Tfeb Transcription factor EB in Rattus norvegicus [F7F5J1]

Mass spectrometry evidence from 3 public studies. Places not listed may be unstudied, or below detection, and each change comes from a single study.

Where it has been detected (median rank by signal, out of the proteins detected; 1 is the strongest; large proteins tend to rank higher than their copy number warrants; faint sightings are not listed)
* cardiomyocytes  rank 2500 of 4000 (1 study)
* INS-1E cells  rank 6500 of 10000 (1 study)

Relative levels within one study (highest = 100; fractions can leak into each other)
* fractions of INS-1E cells: cytoplasm 100, whole 22, nucleus 12, membranes 8

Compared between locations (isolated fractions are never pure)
* cytoplasm vs total lysate — Rattus norvegicus INS-1E cells — 3.2x higher (n=3)

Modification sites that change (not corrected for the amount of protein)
* S109 phosphorylation (F7F5J1): thapsigargin vs untreated — differentiated rat L6 myotubes — 4.6x lower (n=4)
* S114 phosphorylation (F7F5J1): aripiprazole vs untreated — differentiated rat L6 myotubes — 11x lower (n=4)
* S114 phosphorylation (F7F5J1): thapsigargin vs untreated — differentiated rat L6 myotubes — 5x lower (n=4)
* S122 phosphorylation (F7F5J1): aripiprazole vs untreated — differentiated rat L6 myotubes — 11x lower (n=4)
* S122 phosphorylation (F7F5J1): thapsigargin vs untreated — differentiated rat L6 myotubes — 5x lower (n=4)
* S134 phosphorylation (F7F5J1): aripiprazole vs untreated — differentiated rat L6 myotubes — 3.3x lower (n=4)